**Pinx1 PIN2/TERF1-interacting telomerase inhibitor 1, Mus musculus [Q9CZX5]**

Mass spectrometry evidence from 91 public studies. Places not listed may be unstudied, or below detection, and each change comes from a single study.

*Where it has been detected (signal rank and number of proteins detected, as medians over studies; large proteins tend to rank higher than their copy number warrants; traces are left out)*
Pfa1 cells	rank 1600 of 4100 (1 study)
ovary	rank 2600 of 7900 (1 study)
BV-2 cells	rank 2700 of 7100 (2 studies, 1700 to 3700)
spinal cord stem cell cultures	rank 3200 of 7700 (1 study)
primary myoblasts	rank 2500 of 4100 (1 study)
CD4+ T cells	rank 3300 of 7400 (3 studies, 3100 to 3900)
pancreatic cancer organoids	rank 2800 of 5100 (1 study)
naive CD8+ T cells	rank 2500 of 4300 (1 study)
pancreatic cancer cells	rank 3300 of 7100 (1 study)
BMA3.1A7 cells	rank 3100 of 5500 (1 study)
cytotoxic T cells	rank 3400 of 6700 (4 studies, 2900 to 4300)
embryonic stem cells	rank 3100 of 5500 (14 studies, middle half 2800 to 4200)
CLU177 cells	rank 2800 of 4100 (1 study)
Neuro-2a cells	rank 3700 of 7200 (2 studies, 3600 to 3900)
Th2 cells	rank 3700 of 7200 (2 studies, 3500 to 3900)
IMG microglial cells	rank 3900 of 7700 (2 studies)
ML-1 cells	rank 3800 of 7000 (1 study)
immortalized bone marrow-derived macrophages	rank 3600 of 6300 (1 study)
CD8+ T cells	rank 3700 of 6800 (10 studies, middle half 3200 to 4500)
hepatoma cells	rank 4200 of 8600 (1 study)
blood progenitor cells	rank 4200 of 8300 (1 study)
RAW264.7 cells	rank 3700 of 6200 (1 study)
colon epithelial cells	rank 4200 of 7700 (1 study)
J774A.1 cells	rank 3700 of 5900 (1 study)
embryonic fibroblasts	rank 3900 of 6700 (8 studies, middle half 2900 to 4800)
gastruloids	rank 3500 of 5500 (1 study)
lymph node T cells	rank 4000 of 7000 (1 study)
NIH-3T3 cells	rank 4000 of 6800 (2 studies, 3400 to 4700)
lung adenocarcinoma cells	rank 3600 of 5500 (1 study)
T cells	rank 4000 of 6800 (2 studies, 3800 to 4300)
E0771 cells	rank 3800 of 6000 (1 study)
colon epithelium (Mus musculus with Citrobacter rodentium)	rank 3900 of 6300 (1 study)
pluripotent stem cells	rank 4400 of 7000 (1 study)
hematopoietic progenitor cells	rank 4200 of 6600 (1 study)
MutuDC cells	rank 4200 of 6400 (1 study)
CGR8 cells	rank 4100 of 6000 (1 study)
posterior presomitic mesoderm	rank 4800 of 7800 (1 study)
thymus	rank 4900 of 8000 (1 study)
somites	rank 4900 of 7800 (1 study)
B16-F10 cells	rank 5000 of 7400 (1 study)
anterior presomitic mesoderm	rank 5200 of 7800 (1 study)

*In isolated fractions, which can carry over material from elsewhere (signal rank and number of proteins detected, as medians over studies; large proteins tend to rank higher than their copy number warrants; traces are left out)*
embryonic stem cells, nucleus	rank 450 of 6700 (1 study)
pluripotent stem cells, chromatin	rank 740 of 5600 (1 study)
embryonic stem cells, chromatin	rank 1000 of 7900 (1 study)

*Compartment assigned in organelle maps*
nucleus, non-chromatin	E14TG2a cells

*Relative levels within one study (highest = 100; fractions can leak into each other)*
kidney 100, liver 4, brain 3
fractions of neural stem cells: nucleus 100, cytosol 22, whole 20

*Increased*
LPS + IL-4 stimulation vs naive — primary B cells from mouse lymph nodes, activated in culture — 8.3x (n=3)
activated vs naive — primary B cells from mouse lymph nodes — 9.3x (n=3)
LPS and IL-4 (24 h) vs naive — CD19+ B cells sorted from lymph nodes of adult C57BL/6 mice — 4x (n=3)
anti-CD40 (40 h) vs naive — B cells purified from lymph nodes of adult C57BL/6 mice — 3.2x (n=3)
anti-CD40 + IL-4 (40 h) vs naive — B cells purified from lymph nodes of adult C57BL/6 mice — 5.7x (n=3)
anti-IgM (40 h) vs naive — B cells purified from lymph nodes of adult C57BL/6 mice — 4.9x (n=3)
anti-IgM + anti-CD40 (40 h) vs naive — B cells purified from lymph nodes of adult C57BL/6 mice — 5.2x (n=3); this study has 2 more such comparisons
CD3/CD28 activation for 24 h vs non-stimulated, empty vector — primary CD4+ T cells from mice transduced with an empty vector — 1.8x (n=4)
CD3/CD28 activation for 48 h vs non-stimulated, empty vector — primary CD4+ T cells from mice transduced with an empty vector — 1.9x (n=4)
CD3/CD28 stimulation for 48 h vs not stimulated, Foxk1 knockout — CD8+ T cells from wild-type mice — 3.2x (n=4)
wild-type C. rodentium-attached cells (6 dpi) vs uninfected — EpCAM+ colonic epithelial cells sorted from distal colon of C57BL/6 mice — 1.7x (n=3)
CRM12 C. rodentium-attached cells (6 dpi) vs uninfected — EpCAM+ colonic epithelial cells sorted from distal colon of C57BL/6 mice — 2x (n=3)
CYLD-deficient vs wild-type, day 4 of reprogramming — mouse embryonic fibroblasts and early iPSC colonies during reprogramming with Yamanaka factors — 1.6x (n=3)
48 h of epiblast-like cell induction vs untreated — mouse embryonic stem cells (E14TG2a) differentiated towards epiblast-like cells — 1.6x (n=4)
LPS (6 h) vs untreated — immortalized mouse macrophages (wild type) — 3.7x (n=3)
wild-type Citrobacter rodentium infection vs uninfected — intestinal epithelial cells isolated from the colon of mice — 2.6x (n=2)
IL-1β and IL-23 (psoriatic) vs IL-7 alone (homeostatic) — in vitro-expanded IL-17-producing γδ T cells from mouse lymph nodes — 2x (n=12)

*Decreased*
MYCi361 vs untreated, both activated — primary B cells from mouse lymph nodes — 1.8x (n=3)
C. rodentium-attached vs non-attached cells, wild-type infection at 6 dpi — EpCAM+ colonic epithelial cells sorted from distal colon of C57BL/6 mice — 1.8x (n=3)
C. rodentium-attached vs non-attached cells, CRM12 infection at 6 dpi — EpCAM+ colonic epithelial cells sorted from distal colon of C57BL/6 mice — 1.6x (n=3)
Lonp1 siRNA knockdown vs non-targeting siRNA, both in Clpp knockout cells — immortalized mouse embryonic fibroblasts — quantified only in CLPP KO (n=3)
Ctu1 knockout vs control, both with 50 nM rapamycin — mouse EPP2 pancreatic cancer cells with doxycycline-induced Cas9 — 1.8x (n=5)
Elp3 knockout vs control, both with 50 nM rapamycin — mouse EPP2 pancreatic cancer cells with doxycycline-induced Cas9 — 1.6x (n=5)
50 nM rapamycin (40 h) vs DMSO in Ctu1 knockout cells — mouse EPP2 pancreatic cancer cells with doxycycline-induced Cas9 — 1.7x (n=5)
50 nM rapamycin (40 h) vs DMSO in Elp3 knockout cells — mouse EPP2 pancreatic cancer cells with doxycycline-induced Cas9 — 1.7x (n=5)
IgE, IL-4 and IL-33 vs untreated — cultured primary mouse mast cells — quantified only in untreated (n=4)
24 h 2D culture of primary hepatocytes vs whole liver — primary hepatocytes isolated from liver of adult male C57BL/6NTac mice and 2D-cultured vs liver of adult male C57BL/6NTac mice — 1.7x (n=8)

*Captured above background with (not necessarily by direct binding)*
FUS pull-down vs control pull-down — affinity pull-downs from cultured mouse cells — 4.4x (n=4)
FLAG-Eif4a2 isoform 1 pull-down vs empty FLAG vector — anti-FLAG pull-downs from Eif4a2-knockout mouse embryonic stem cells — quantified only in Eif4a2 iso1 (n=3)
EU-labelled vs no-EU control, 0 h of NANOG degradation — EU-RNA click-chemistry pull-downs from mouse embryonic stem cells — quantified only in EU 0 h (n=3)
MCM2-TurboID pull-down vs control — streptavidin pull-downs of biotinylated proteins from S-phase synchronized mouse NIH3T3 cells — quantified only in MCM2 (n=2)
POLE3-TurboID pull-down vs control — streptavidin pull-downs of biotinylated proteins from S-phase synchronized mouse NIH3T3 cells — quantified only in POLE3 (n=2)
POLE4-TurboID pull-down vs control — streptavidin pull-downs of biotinylated proteins from S-phase synchronized mouse NIH3T3 cells — quantified only in POLE4 (n=2)

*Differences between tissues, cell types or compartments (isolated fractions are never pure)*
nucleus vs whole cell input — mouse neural stem cells — 4.2x higher (n=4)
nucleus vs cytosol — mouse neural stem cells — 3.7x higher (n=4)

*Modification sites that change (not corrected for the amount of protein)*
S233 phosphorylation (Q9CZX5): insulin (100 nM, 10 min) vs no insulin, in dexamethasone-treated cells — mouse 3T3-L1 adipocytes differentiated in culture — 1.7x lower (n=4)
S233 phosphorylation (Q9CZX5): TNF vs untreated, both insulin-stimulated — mouse 3T3-L1 adipocytes differentiated in culture — 1.7x higher (n=4)
S233 phosphorylation (Q9CZX5): JAK2 V617F vs wild-type JAK2, both untreated — mouse Ba/F3 pro-B cells expressing JAK2 — 2.2x lower (n=4)
S233 phosphorylation (Q9CZX5): 72 h of epiblast-like cell induction vs untreated — mouse embryonic stem cells (E14TG2a) differentiated towards epiblast-like cells — 2.8x higher (n=4)
T228 phosphorylation (Q9CZX5): dexamethasone vs untreated, both insulin-stimulated — mouse 3T3-L1 adipocytes differentiated in culture — 1.9x higher (n=4)